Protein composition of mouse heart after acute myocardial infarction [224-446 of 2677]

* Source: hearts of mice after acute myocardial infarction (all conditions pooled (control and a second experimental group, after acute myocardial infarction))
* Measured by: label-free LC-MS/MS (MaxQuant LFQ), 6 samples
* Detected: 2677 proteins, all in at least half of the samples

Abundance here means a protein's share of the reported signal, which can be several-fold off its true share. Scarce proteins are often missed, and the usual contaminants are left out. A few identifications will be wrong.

224. Ndufs4 – NADH dehydrogenase [ubiquinone] iron-sulfur protein 4, mitochondrial [Q9CXZ1]	0.06%
225. Chchd3 – MICOS complex subunit Mic19 [Q9CRB9]	0.06%
226. Ldha – L-lactate dehydrogenase A chain [P06151]	0.06%
227. Acot13 – Acyl-coenzyme A thioesterase 13 [Q9CQR4]	0.06%
228. Cox7b – Cytochrome c oxidase subunit 7B, mitochondrial [P56393]	0.059%
229. Ndufa5 – NADH dehydrogenase [ubiquinone] 1 alpha subcomplex subunit 5 [Q9CPP6]	0.059%
230. Lrpprc – Leucine-rich PPR motif-containing protein, mitochondrial [Q6PB66]	0.059%
231. Lmna – Prelamin-A/C [P48678]	0.059%
232. Got1 – Aspartate aminotransferase, cytoplasmic [P05201]	0.058%
233. Ndufs7 – NADH dehydrogenase [ubiquinone] iron-sulfur protein 7, mitochondrial [Q9DC70]	0.058%
234. Ndufa7 – NADH dehydrogenase [ubiquinone] 1 alpha subcomplex subunit 7 [Q9Z1P6]	0.057%
235. Atp5mf – ATP synthase F(0) complex subunit f, mitochondrial [P56135]	0.056%
236. Anxa5 – Annexin A5 [P48036]	0.056%
237. Col6a1 – Collagen alpha-1(VI) chain [Q04857]	0.056%
238. Trim72 – Tripartite motif-containing protein 72 [Q1XH17]	0.055%
239. Apoa4 – Apolipoprotein A-IV [P06728]	0.055%
240. Serpina3n – Serine protease inhibitor A3N [Q91WP6]	0.054%
241. Crat – Carnitine O-acetyltransferase [P47934]	0.054%
242. Mtatp8 – ATP synthase F(0) complex subunit 8 [P03930]	0.054%
243. Ndufa13 – NADH dehydrogenase [ubiquinone] 1 alpha subcomplex subunit 13 [Q9ERS2]	0.053%
244. Ndufb5 – NADH dehydrogenase [ubiquinone] 1 beta subcomplex subunit 5, mitochondrial [Q9CQH3]	0.053%
245. Hp – Haptoglobin [Q61646]	0.053%
246. Slc25a13 – Electrogenic aspartate/glutamate antiporter SLC25A13, mitochondrial [Q9QXX4]	0.053%
247. Eno3 – Beta-enolase [P21550]	0.052%
248. Pdia3 – Protein disulfide-isomerase A3 [P27773]	0.052%
249. Lamb1 – Laminin subunit beta-1 [P02469]	0.051%
250. Vcp – Transitional endoplasmic reticulum ATPase [Q01853]	0.051%
251. Cltc – Clathrin heavy chain 1 [Q68FD5]	0.051%
252. Cfl1 – Cofilin-1 [P18760]	0.051%
253. Dync1h1 – Cytoplasmic dynein 1 heavy chain 1 [Q9JHU4]	0.051%
254. Tgm2 – Protein-glutamine gamma-glutamyltransferase 2 [P21981]	0.05%
255. P4hb – Protein disulfide-isomerase [P09103]	0.05%
256. Coq9 – Ubiquinone biosynthesis protein COQ9, mitochondrial [Q8K1Z0]	0.05%
257. Cavin1 – Caveolae-associated protein 1 [O54724]	0.05%
258. Hspb6 – Heat shock protein beta-6 [Q5EBG6]	0.049%
259. Ca2 – Carbonic anhydrase 2 [P00920]	0.048%
260. Hsp90b1 – Endoplasmin [P08113]	0.048%
261. Serpinh1 – Serpin H1 [P19324]	0.048%
262. Ldhb – L-lactate dehydrogenase B chain [P16125]	0.048%
263. Lgals1 – Galectin-1 [P16045]	0.047%
264. Smyd1 – Histone-lysine N-methyltransferase Smyd1 [P97443]	0.047%
265. Gpi – Glucose-6-phosphate isomerase [P06745]	0.047%
266. Col6a2 – Collagen alpha-2(VI) chain [Q02788]	0.047%
267. Hk1 – Hexokinase-1 [P17710]	0.046%
268. Cisd1 – CDGSH iron-sulfur domain-containing protein 1 [Q91WS0]	0.046%
269. Ndufb7 – NADH dehydrogenase [ubiquinone] 1 beta subcomplex subunit 7 [Q9CR61]	0.046%
270. Ndrg2 – Protein NDRG2 [Q9QYG0]	0.046%
271. Calr – Calreticulin [P14211]	0.045%
272. Anxa1 – Annexin A1 [P10107]	0.045%
273. Kng1 – Kininogen-1 [O08677]	0.044%
274. Itih3 – Inter-alpha-trypsin inhibitor heavy chain H3 [Q61704]	0.044%
275. Gm11100 – Predicted gene 11100 [A0A5F8MPS3]	0.044%
276. Pccb – Propionyl-CoA carboxylase beta chain, mitochondrial [Q99MN9]	0.044%
277. Pcca – Propionyl-CoA carboxylase alpha chain, mitochondrial [Q91ZA3]	0.044%
278. Hsd17b10 – 3-hydroxyacyl-CoA dehydrogenase type-2 [O08756]	0.044%
279. Tpm3-rs7 – Tropomyosin 3, related sequence 7 [D3Z2H9]	0.043%
280. Ywhae – 14-3-3 protein epsilon [P62259]	0.043%
281. Ndufb8 – NADH dehydrogenase [ubiquinone] 1 beta subcomplex subunit 8, mitochondrial [Q9D6J5]	0.042%
282. Hspe1 – 10 kDa heat shock protein, mitochondrial [Q64433]	0.042%
283. Ndufc2 – NADH dehydrogenase [ubiquinone] 1 subunit C2 [Q9CQ54]	0.042%
284. Aifm1 – Apoptosis-inducing factor 1, mitochondrial [Q9Z0X1]	0.041%
285. Ppia – Peptidyl-prolyl cis-trans isomerase A [P17742]	0.04%
286. Mccc1 – Methylcrotonoyl-CoA carboxylase subunit alpha, mitochondrial [Q99MR8]	0.04%
287. Aldh4a1 – Delta-1-pyrroline-5-carboxylate dehydrogenase, mitochondrial [Q8CHT0]	0.04%
288. Prdx1 – Peroxiredoxin-1 [P35700]	0.04%
289. Vwa8 – von Willebrand factor A domain-containing protein 8 [Q8CC88]	0.04%
290. Serpina3k – Serine protease inhibitor A3K [P07759]	0.039%
291. Samm50 – Sorting and assembly machinery component 50 homolog [Q8BGH2]	0.039%
292. Hnrnpa2b1 – Heterogeneous nuclear ribonucleoproteins A2/B1 [O88569]	0.039%
293. Lamb2 – Laminin subunit beta-2 [Q61292]	0.038%
294. Ighm – Immunoglobulin heavy constant mu [P01872]	0.038%
295. Atp5mj – ATP synthase F(0) complex subunit j, mitochondrial [P56379]	0.038%
296. Lonp1 – Lon protease homolog, mitochondrial [Q8CGK3]	0.038%
297. Pgam2 – Phosphoglycerate mutase 2 [O70250]	0.037%
298. Iars2 – Isoleucine--tRNA ligase, mitochondrial [Q8BIJ6]	0.037%
299. Slc25a20 – Mitochondrial carnitine/acylcarnitine carrier protein [Q9Z2Z6]	0.037%
300. Bcat2 – Branched-chain-amino-acid aminotransferase, mitochondrial [O35855]	0.037%
301. Hk2 – Hexokinase-2 [O08528]	0.037%
302. Acad12 – Acyl-Coenzyme A dehydrogenase family, member 12 [D3Z7X0]	0.036%
303. Serpina3m – Serine protease inhibitor A3M [Q03734]	0.036%
304. Actn1 – Alpha-actinin-1 [Q7TPR4]	0.036%
305. Crip2 – Cysteine-rich protein 2 [Q9DCT8]	0.035%
306. Nebl – Nebulette [Q0II04]	0.035%
307. Hsdl2 – Hydroxysteroid dehydrogenase-like protein 2 [Q2TPA8]	0.035%
308. Igkc – Immunoglobulin kappa constant [P01837]	0.035%
309. Ogdhl – Transket_pyr domain-containing protein [E9Q7L0]	0.034%
310. Atp1b1 – Sodium/potassium-transporting ATPase subunit beta-1 [P14094]	0.034%
311. Coq8a – Atypical kinase COQ8A, mitochondrial [Q60936]	0.034%
312. Apcs – Serum amyloid P-component [P12246]	0.033%
313. Atp5mk – ATP synthase F(0) complex subunit k, mitochondrial [Q78IK2]	0.033%
314. Jup – Junction plakoglobin [Q02257]	0.033%
315. Mpc2 – Mitochondrial pyruvate carrier 2 [Q9D023]	0.033%
316. Dmd – Dystrophin [P11531]	0.033%
317. Mtnd5 – NADH-ubiquinone oxidoreductase chain 5 [P03921]	0.033%
318. Glud1 – Glutamate dehydrogenase 1, mitochondrial [P26443]	0.032%
319. Opa1 – Dynamin-like GTPase OPA1, mitochondrial [P58281]	0.032%
320. Sod1 – Superoxide dismutase [Cu-Zn] [P08228]	0.032%
321. Uqcr10 – Cytochrome b-c1 complex subunit 9 [Q8R1I1]	0.032%
322. Pdhx – Pyruvate dehydrogenase protein X component, mitochondrial [Q8BKZ9]	0.032%
323. Ywhaz – 14-3-3 protein zeta/delta [P63101]	0.031%
324. Macrod1 – ADP-ribose glycohydrolase MACROD1 [Q922B1]	0.031%
325. Sdhc – Succinate dehydrogenase cytochrome b560 subunit, mitochondrial [Q9CZB0]	0.031%
326. Hibch – 3-hydroxyisobutyryl-CoA hydrolase, mitochondrial [Q8QZS1]	0.031%
327. Tagln2 – Transgelin-2 [Q9WVA4]	0.03%
328. Mtco1 – Cytochrome c oxidase subunit 1 [P00397]	0.03%
329. Mccc2 – Methylcrotonoyl-CoA carboxylase beta chain, mitochondrial [Q3ULD5]	0.03%
330. Creld2 – Protein disulfide isomerase Creld2 [Q9CYA0]	0.03%
331. Ndufb1 – NADH dehydrogenase [ubiquinone] 1 beta subcomplex subunit 1 [P0DN34]	0.03%
332. Bdh1 – D-beta-hydroxybutyrate dehydrogenase, mitochondrial [Q80XN0]	0.03%
333. Apoc1 – Apolipoprotein C-I [P34928]	0.029%
334. Ndufb3 – NADH dehydrogenase [ubiquinone] 1 beta subcomplex subunit 3 [Q9CQZ6]	0.029%
335. Xirp2 – Xin actin-binding repeat-containing protein 2 [Q4U4S6]	0.029%
336. Nrap – Nebulin-related-anchoring protein [Q80XB4]	0.029%
337. Cav1 – Caveolin-1 [P49817]	0.029%
338. H1-2 – Histone H1.2 [P15864]	0.029%
339. Bsg – Basigin [P18572]	0.028%
340. Dhrs4 – Dehydrogenase/reductase SDR family member 4 [Q99LB2]	0.028%
341. Ehd4 – EH domain-containing protein 4 [Q9EQP2]	0.028%
342. Ckap4 – Cytoskeleton-associated protein 4 [Q8BMK4]	0.028%
343. Saa1 – Serum amyloid A-1 protein [P05366]	0.028%
344. Cp – Ceruloplasmin [Q61147]	0.028%
345. Xirp1 – Xin actin-binding repeat-containing protein 1 [O70373]	0.027%
346. Pfn1 – Profilin-1 [P62962]	0.027%
347. H3-3a/H3-5 – Histone H3.3 [P84244]	0.027%
348. Cox6a1 – Cytochrome c oxidase subunit 6A1, mitochondrial [P43024]	0.027%
349. Cap1 – Adenylyl cyclase-associated protein 1 [P40124]	0.027%
350. Mtch2 – Mitochondrial carrier homolog 2 [Q791V5]	0.027%
351. Apob – Apolipoprotein B-100 [E9Q414]	0.027%
352. Ndufv3 – NADH dehydrogenase [ubiquinone] flavoprotein 3, mitochondrial [Q8BK30]	0.027%
353. Ehd2 – EH domain-containing protein 2 [Q8BH64]	0.026%
354. Hnrnpk – Heterogeneous nuclear ribonucleoprotein K [P61979]	0.026%
355. Hspb7 – Heat shock protein beta-7 [P35385]	0.026%
356. Hnrnpa3 – Heterogeneous nuclear ribonucleoprotein A3 [Q8BG05]	0.026%
357. Gstm1 – Glutathione S-transferase Mu 1 [P10649]	0.026%
358. Ppif – Peptidyl-prolyl cis-trans isomerase F, mitochondrial [Q99KR7]	0.026%
359. Ttr – Transthyretin [P07309]	0.026%
360. Sec31b – Protein transport protein Sec31B [Q3TZ89]	0.026%
361. C4bpa – C4b-binding protein [P08607]	0.026%
362. Wdr1 – WD repeat-containing protein 1 [O88342]	0.025%
363. Ndufb11 – NADH dehydrogenase [ubiquinone] 1 beta subcomplex subunit 11, mitochondrial [O09111]	0.025%
364. Nme1 – Nucleoside diphosphate kinase A [P15532]	0.025%
365. Ppa2 – Inorganic pyrophosphatase 2, mitochondrial [Q91VM9]	0.025%
366. Itih1 – Inter-alpha-trypsin inhibitor heavy chain H1 [Q61702]	0.025%
367. Prdx2 – Peroxiredoxin-2 [Q61171]	0.025%
368. Rps27a – Ubiquitin-ribosomal protein eS31 fusion protein [P62983]	0.024%
369. Myl6 – Myosin light polypeptide 6 [Q60605]	0.024%
370. Actn4 – Alpha-actinin-4 [P57780]	0.024%
371. Mpc1 – Mitochondrial pyruvate carrier 1 [P63030]	0.024%
372. Rack1 – Small ribosomal subunit protein RACK1 [P68040]	0.024%
373. Lcp1 – Plastin-2 [Q61233]	0.024%
374. S100a8 – Protein S100-A8 [P27005]	0.024%
375. Tkt – Transketolase [P40142]	0.023%
376. Eif4a1 – Eukaryotic initiation factor 4A-I [P60843]	0.023%
377. Rps4x – Small ribosomal subunit protein eS4 [P62702]	0.023%
378. Ndufa11 – NADH dehydrogenase [ubiquinone] 1 alpha subcomplex subunit 11 [Q9D8B4]	0.023%
379. Calm3/Calm2/Calm1/… – Calmodulin-3 [P0DP28]	0.023%
380. Pkp2 – Plakophilin-2 [Q9CQ73]	0.023%
381. Rps3a – Small ribosomal subunit protein eS1 [P97351]	0.023%
382. Fhl1 – Four and a half LIM domains protein 1 [P97447]	0.023%
383. Rpsa – Small ribosomal subunit protein uS2 [P14206]	0.023%
384. Mtnd4 – NADH-ubiquinone oxidoreductase chain 4 [P03911]	0.023%
385. Letm1 – Mitochondrial proton/calcium exchanger protein [Q9Z2I0]	0.023%
386. Nme2 – Nucleoside diphosphate kinase B [Q01768]	0.022%
387. Tpt1 – Translationally-controlled tumor protein [P63028]	0.022%
388. Uba1 – Ubiquitin-like modifier-activating enzyme 1 [Q02053]	0.022%
389. Sorbs2 – Sorbin and SH3 domain-containing protein 2 [Q3UTJ2]	0.022%
390. Rps16 – Small ribosomal subunit protein uS9 [P14131]	0.022%
391. Ablim1 – Actin-binding LIM protein 1 [Q8K4G5]	0.022%
392. Mtx2 – Metaxin-2 [O88441]	0.022%
393. Dbt – Lipoamide acyltransferase component of branched-chain alpha-keto acid dehydrogenase complex, mitochondrial [P53395]	0.022%
394. Rpl6 – Large ribosomal subunit protein eL6 [P47911]	0.022%
395. Serpinf2 – Alpha-2-antiplasmin [Q61247]	0.021%
396. F13a1 – Coagulation factor XIII A chain [Q8BH61]	0.021%
397. Pnpla8 – Calcium-independent phospholipase A2-gamma [Q8K1N1]	0.021%
398. Acadsb – Short/branched chain specific acyl-CoA dehydrogenase, mitochondrial [Q9DBL1]	0.021%
399. Serpina1b – Alpha-1-antitrypsin 1-2 [P22599]	0.021%
400. Bag3 – BAG family molecular chaperone regulator 3 [Q9JLV1]	0.021%
401. Rpl7a – Large ribosomal subunit protein eL8 [P12970]	0.021%
402. Ngp – Neutrophilic granule protein [O08692]	0.02%
403. Tmod1 – Tropomodulin-1 [P49813]	0.02%
404. Chil3 – Chitinase-like protein 3 [O35744]	0.02%
405. Hnrnpu – Heterogeneous nuclear ribonucleoprotein U [Q8VEK3]	0.02%
406. Psap – Prosaposin [Q61207]	0.02%
407. Gsto1 – Glutathione S-transferase omega-1 [O09131]	0.02%
408. Arhgdia – Rho GDP-dissociation inhibitor 1 [Q99PT1]	0.02%
409. Rps3 – Small ribosomal subunit protein uS3 [P62908]	0.02%
410. Oat – Ornithine aminotransferase, mitochondrial [P29758]	0.02%
411. Gstk1 – Glutathione S-transferase kappa 1 [Q9DCM2]	0.02%
412. Trap1 – Heat shock protein 75 kDa, mitochondrial [Q9CQN1]	0.02%
413. Ighg2c – Ig gamma-2A chain C region secreted form [P01864]	0.02%
414. Rps2 – Small ribosomal subunit protein uS5 [P25444]	0.019%
415. Eci2 – Enoyl-CoA delta isomerase 2 [Q9WUR2]	0.019%
416. Naca – Nascent polypeptide-associated complex subunit alpha, muscle-specific form [P70670]	0.019%
417. Akr1b1 – Aldo-keto reductase family 1 member B1 [P45376]	0.019%
418. Kgd4 – Alpha-ketoglutarate dehydrogenase component 4 [Q9CQX8]	0.019%
419. Micos13 – MICOS complex subunit MIC13 [Q8R404]	0.019%
420. Serpina1d – Alpha-1-antitrypsin 1-4 [Q00897]	0.019%
421. Canx – Calnexin [P35564]	0.019%
422. Serpina1e – Alpha-1-antitrypsin 1-5 [Q00898]	0.019%
423. Ywhag – 14-3-3 protein gamma [P61982]	0.019%
424. Cat – Catalase [P24270]	0.019%
425. Clybl – Citramalyl-CoA lyase, mitochondrial [Q8R4N0]	0.019%
426. Col1a1 – Collagen alpha-1(I) chain [P11087]	0.018%
427. Hrg – Histidine-rich glycoprotein [Q9ESB3]	0.018%
428. Tuba4a – Tubulin alpha-4A chain [P68368]	0.018%
429. Tmsb4x – Thymosin beta-4 [P20065]	0.018%
430. Ctnna1 – Catenin alpha-1 [P26231]	0.018%
431. H2ac12/H2ac15/Hist1h2af/… – Histone H2A type 1-H [Q8CGP6]	0.018%
432. Apool – MICOS complex subunit Mic27 [Q78IK4]	0.018%
433. Auh – Methylglutaconyl-CoA hydratase, mitochondrial [Q9JLZ3]	0.018%
434. Hibadh – 3-hydroxyisobutyrate dehydrogenase, mitochondrial [Q99L13]	0.018%
435. Rps8 – Small ribosomal subunit protein eS8 [P62242]	0.018%
436. Eef1g – Elongation factor 1-gamma [Q9D8N0]	0.018%
437. Gdi2 – Rab GDP dissociation inhibitor beta [Q61598]	0.018%
438. Suclg2 – Succinate--CoA ligase [GDP-forming] subunit beta, mitochondrial [Q9Z2I8]	0.018%
439. Ndufb6 – NADH dehydrogenase [ubiquinone] 1 beta subcomplex subunit 6 [Q3UIU2]	0.018%
440. Tpm4 – Tropomyosin alpha-4 chain [Q6IRU2]	0.018%
441. Ppp2r1a – Serine/threonine-protein phosphatase 2A 65 kDa regulatory subunit A alpha isoform [Q76MZ3]	0.018%
442. Hmgb1 – High mobility group protein B1 [P63158]	0.017%
443. Ephx2 – Bifunctional epoxide hydrolase 2 [P34914]	0.017%
444. Tuba1c – Tubulin alpha-1C chain [P68373]	0.017%
445. Pgm1 – Phosphoglucomutase-1 [Q9D0F9]	0.017%
446. Ppp1cb – Serine/threonine-protein phosphatase PP1-beta catalytic subunit [P62141]	0.017%